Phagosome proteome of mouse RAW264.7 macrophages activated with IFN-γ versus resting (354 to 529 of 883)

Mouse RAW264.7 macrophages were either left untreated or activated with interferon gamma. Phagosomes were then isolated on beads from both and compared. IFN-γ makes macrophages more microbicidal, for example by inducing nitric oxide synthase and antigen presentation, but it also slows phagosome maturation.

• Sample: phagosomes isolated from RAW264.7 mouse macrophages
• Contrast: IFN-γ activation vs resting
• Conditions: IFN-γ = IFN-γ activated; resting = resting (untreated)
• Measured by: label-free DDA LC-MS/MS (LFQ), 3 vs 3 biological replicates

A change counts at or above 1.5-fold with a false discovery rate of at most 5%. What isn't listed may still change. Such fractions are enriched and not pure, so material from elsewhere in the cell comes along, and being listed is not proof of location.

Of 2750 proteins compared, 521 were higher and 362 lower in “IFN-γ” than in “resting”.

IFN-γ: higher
Gene,Name,Fold
Impdh2,Inosine-5'-monophosphate dehydrogenase 2,4.4×
Dstn,Destrin,4.4×
Zfyve16,Zinc finger FYVE domain-containing protein 16,4.4×
Itm2b,Integral membrane protein 2B,4.3×
Pirb,Paired immunoglobulin-like receptor B,4.3×
Rabep1,Rab GTPase-binding effector protein 1,4.3×
Stxbp3,Syntaxin-binding protein 3,4.2×
Sema4a,Semaphorin-4A,4.2×
Lgals3bp,Galectin-3-binding protein,4.2×
Evi2b,Protein EVI2B,4.2×
Psme2,Proteasome activator complex subunit 2,4.1×
Mov10,Putative helicase MOV-10,4.1×
Aldoa,Fructose-bisphosphate aldolase A,4.1×
Cfl1,Cofilin-1,4×
H2-K1,"H-2 class I histocompatibility antigen, K-D alpha chain",4×
Lamp2,Lysosome-associated membrane glycoprotein 2,4×
Srsf5,Serine/arginine-rich splicing factor 5,3.9×
Slc25a4,ADP/ATP translocase 1,3.9×
Dad1,Dolichyl-diphosphooligosaccharide--protein glycosyltransferase subunit DAD1,3.9×
Nme2,Nucleoside diphosphate kinase B,3.8×
H2-D1,"H-2 class I histocompatibility antigen, D-D alpha chain",3.8×
Vrk2,Serine/threonine-protein kinase VRK2,3.8×
Rab1b,Ras-related protein Rab-1B,3.8×
B2m,Beta-2-microglobulin,3.8×
Lgals3,Galectin-3,3.7×
St13,Hsc70-interacting protein,3.7×
Ppt1,Palmitoyl-protein thioesterase 1,3.7×
Notch2,Neurogenic locus notch homolog protein 2,3.6×
Rasa4,Ras GTPase-activating protein 4,3.6×
Psen2,Presenilin-2,3.6×
Plau,Urokinase-type plasminogen activator,3.6×
Slc12a7,Solute carrier family 12 member 7,3.6×
Rps8,Small ribosomal subunit protein eS8,3.6×
Cstb,Cystatin-B,3.6×
Sod1,Superoxide dismutase [Cu-Zn],3.6×
Rab10,Ras-related protein Rab-10,3.6×
Lyn,Tyrosine-protein kinase Lyn,3.5×
Bst2,Bone marrow stromal antigen 2,3.5×
Golga7,Golgin subfamily A member 7,3.5×
Atp7a,Copper-transporting ATPase 1,3.5×
Aifm2,Ferroptosis suppressor protein 1,3.5×
Stx12,Syntaxin-12,3.5×
Afg2a/Katnal2,ATPase family gene 2 protein homolog A,3.5×
Cd14,Monocyte differentiation antigen CD14,3.4×
Psmc3,26S proteasome regulatory subunit 6A,3.4×
S100a10,Protein S100-A10,3.4×
Stx2,Syntaxin-2,3.4×
Lnpep,Leucyl-cystinyl aminopeptidase,3.4×
Psmd3,26S proteasome non-ATPase regulatory subunit 3,3.4×
Laptm5,Lysosomal-associated transmembrane protein 5,3.4×
Actr3,Actin-related protein 3,3.4×
Pgk1,Phosphoglycerate kinase 1,3.4×
Mdh1,"Malate dehydrogenase, cytoplasmic",3.4×
Arpc5,Actin-related protein 2/3 complex subunit 5,3.4×
Parp14,Protein mono-ADP-ribosyltransferase PARP14,3.3×
Unc93b1,Protein unc-93 homolog B1,3.3×
Ankh,Mineralization regulator ANKH,3.3×
M6pr,Cation-dependent mannose-6-phosphate receptor,3.3×
Cnn2,Calponin-2,3.3×
Ifi204,Interferon-activable protein 204,3.3×
Cyb5r3,NADH-cytochrome b5 reductase 3,3.2×
Prdx2,Peroxiredoxin-2,3.2×
Gsta1/Gsta3/Gsta4,Glutathione S-transferase A1,3.2×
Eif5,Eukaryotic translation initiation factor 5,3.2×
Ppih,Peptidyl-prolyl cis-trans isomerase H,3.2×
Slc12a9,Solute carrier family 12 member 9,3.1×
Slc20a1,Sodium-dependent phosphate transporter 1,3.1×
Hint1,Adenosine 5'-monophosphoramidase HINT1,3.1×
Esyt1,Extended synaptotagmin-1,3.1×
Plek,Pleckstrin,3.1×
Cybc1,Cytochrome b-245 chaperone 1,3.1×
Irf5,Interferon regulatory factor 5,3.1×
Stam2,Signal transducing adapter molecule 2,3.1×
Ptprj,Receptor-type tyrosine-protein phosphatase eta,3×
Sft2d1,Vesicle transport protein SFT2A,3×
Wdr45b,WD repeat domain phosphoinositide-interacting protein 3,3×
Clec12a,C-type lectin domain family 12 member A,3×
Slc16a10,Monocarboxylate transporter 10,2.9×
Ptbp1,Polypyrimidine tract-binding protein 1,2.9×
Slc23a2,Solute carrier family 23 member 2,2.9×
Ssr1,Translocon-associated protein subunit alpha,2.9×
Fgr,Tyrosine-protein kinase Fgr,2.9×
Anxa4,Annexin A4,2.9×

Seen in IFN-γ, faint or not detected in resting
Gene name,Description,Replicates detected
Batf2,Basic leucine zipper transcriptional factor ATF-like 2,3/3
Nifk,MKI67 FHA domain-interacting nucleolar phosphoprotein,3/3
Cnnm4,Metal transporter CNNM4,3/3
Pi4ka,Phosphatidylinositol 4-kinase alpha,3/3
Ifnar1,Interferon alpha/beta receptor 1,3/3
Sp100,Nuclear autoantigen Sp-100,3/3
Rgs14,Regulator of G-protein signaling 14,3/3
Samd9l,Sterile alpha motif domain-containing protein 9-like,3/3
Pigt,GPI-anchor transamidase component PIGT,3/3
Nsmce2,E3 SUMO-protein ligase NSE2,3/3

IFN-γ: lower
Symbol,Protein,Fold
Nelfa,Negative elongation factor A,2.8×
Rpl31,Large ribosomal subunit protein eL31,2.8×
Prg4,Proteoglycan 4,2.8×
Eif4b,Eukaryotic translation initiation factor 4B,2.8×
Sipa1l3,Signal-induced proliferation-associated 1-like protein 3,2.8×
Pclaf,PCNA-associated factor,2.8×
Rpp25l,Ribonuclease P protein subunit p25-like protein,2.8×
Ect2,Protein ECT2,2.7×
Larp4,La-related protein 4,2.7×
Ndufa13,NADH dehydrogenase [ubiquinone] 1 alpha subcomplex subunit 13,2.7×
Maml1,Mastermind-like protein 1,2.7×
Cisd3,"CDGSH iron-sulfur domain-containing protein 3, mitochondrial",2.7×
Rpl28,Large ribosomal subunit protein eL28,2.7×
Phf5a,PHD finger-like domain-containing protein 5A,2.7×
Lbr,Delta(14)-sterol reductase LBR,2.7×
Atp5if1,"ATPase inhibitor, mitochondrial",2.7×
Rxrb,Retinoic acid receptor RXR-beta,2.7×
Fli1,Friend leukemia integration 1 transcription factor,2.7×
Cep41,Centrosomal protein of 41 kDa,2.7×
Git1,ARF GTPase-activating protein GIT1,2.7×
Dhrs7b,Dehydrogenase/reductase SDR family member 7B,2.7×
Myl6,Myosin light polypeptide 6,2.6×
Wdr81,WD repeat-containing protein 81,2.6×
B4galnt1,"Beta-1,4 N-acetylgalactosaminyltransferase 1",2.6×
Colec12,Collectin-12,2.6×
Ttk,Dual specificity protein kinase TTK,2.6×
Abcb6,ATP-binding cassette sub-family B member 6,2.6×
Ndc80,Kinetochore protein NDC80 homolog,2.6×
Rfc5,Replication factor C subunit 5,2.6×
Ncln,BOS complex subunit NCLN,2.6×
Carnmt1,Carnosine N-methyltransferase,2.5×
Polr2a,DNA-directed RNA polymerase II subunit RPB1,2.5×
Ap2a2,AP-2 complex subunit alpha-2,2.5×
Letm1,Mitochondrial proton/calcium exchanger protein,2.5×
Crtc3,CREB-regulated transcription coactivator 3,2.5×
Zmiz1,Zinc finger MIZ domain-containing protein 1,2.5×
Bysl,Bystin,2.5×
Mrps35,Small ribosomal subunit protein mS35,2.5×
Specc1,Cytospin-B,2.5×
G3bp1,Ras GTPase-activating protein-binding protein 1,2.5×
Ndufb8,"NADH dehydrogenase [ubiquinone] 1 beta subcomplex subunit 8, mitochondrial",2.5×
Anln,Anillin,2.5×
Mrpl40,Large ribosomal subunit protein mL40,2.5×
Slc17a5,Sialin,2.4×
Aatf,Protein AATF,2.4×
Ncapd2,Condensin complex subunit 1,2.4×
Rps11,Small ribosomal subunit protein uS17,2.4×
Coro1c,Coronin-1C,2.4×
Ubap2l,Ubiquitin-associated protein 2-like,2.4×
Kifc1,Kinesin-like protein KIFC1,2.4×
Mfge8,Lactadherin,2.4×
Elovl5,Very long chain fatty acid elongase 5,2.4×
Kgd4,Alpha-ketoglutarate dehydrogenase component 4,2.4×
Cox6c,Cytochrome c oxidase subunit 6C,2.4×
Slk,STE20-like serine/threonine-protein kinase,2.4×
Prpf31,U4/U6 small nuclear ribonucleoprotein Prp31,2.4×
Arrb2,Beta-arrestin-2,2.4×
H2az2/H2az1,Histone H2A.V,2.4×
Memo1,Protein MEMO1,2.4×
Espl1,Separin,2.4×
Cox5b,"Cytochrome c oxidase subunit 5B, mitochondrial",2.4×
Rps27,Small ribosomal subunit protein eS27,2.4×
Hspb1,Heat shock protein beta-1,2.4×
Cpsf7,Cleavage and polyadenylation specificity factor subunit 7,2.4×
Pno1,RNA-binding protein PNO1,2.4×
Nono,Non-POU domain-containing octamer-binding protein,2.3×
Por,NADPH--cytochrome P450 reductase,2.3×
Stx17,Syntaxin-17,2.3×
Rock1,Rho-associated protein kinase 1,2.3×
Ddx24,ATP-dependent RNA helicase DDX24,2.3×
Wdr91,WD repeat-containing protein 91,2.3×
Hipk1,Homeodomain-interacting protein kinase 1,2.3×
Clec10a,C-type lectin domain family 10 member A,2.3×
Rbm26,RNA-binding protein 26,2.3×
Rcc2,Protein RCC2,2.3×
Rnmt,mRNA cap guanine-N(7) methyltransferase,2.3×
Suclg1,"Succinate--CoA ligase [ADP/GDP-forming] subunit alpha, mitochondrial",2.3×
FRRS1,Ferric-chelate reductase 1,2.3×
Nfam1,NFAT activation molecule 1,2.3×
Ndufa9,"NADH dehydrogenase [ubiquinone] 1 alpha subcomplex subunit 9, mitochondrial",2.3×
Hacd3,Very-long-chain (3R)-3-hydroxyacyl-CoA dehydratase 3,2.3×
Nfatc2ip,NFATC2-interacting protein,2.3×
Q3UE31,Uncharacterized protein KIAA0930 homolog,2.2×